Schizosaccharomyces pombe rpl14 – Large ribosomal subunit protein eL14 [O94238]

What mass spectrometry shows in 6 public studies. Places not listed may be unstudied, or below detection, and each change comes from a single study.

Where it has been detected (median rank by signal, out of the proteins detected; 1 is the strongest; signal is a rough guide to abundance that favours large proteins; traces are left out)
  cultured cells: no. 130 of 1800 (4 studies, 81 to 660)

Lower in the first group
  phosphate-free medium for 4 h vs before starvation [Schizosaccharomyces pombe whole-cell lysates]: 1.4x
  phosphate-free medium for 8 h vs before starvation [Schizosaccharomyces pombe whole-cell lysates]: 2.5x
  phosphate-free medium for 12 h vs before starvation [Schizosaccharomyces pombe whole-cell lysates]: 3.6x
  phosphate-free medium for 24 h vs before starvation [Schizosaccharomyces pombe whole-cell lysates]: 4.8x

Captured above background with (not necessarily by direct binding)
  Hap2-GFP pull-down vs untagged control [anti-GFP pull-downs from fission yeast cells]: 2.1x (n=3)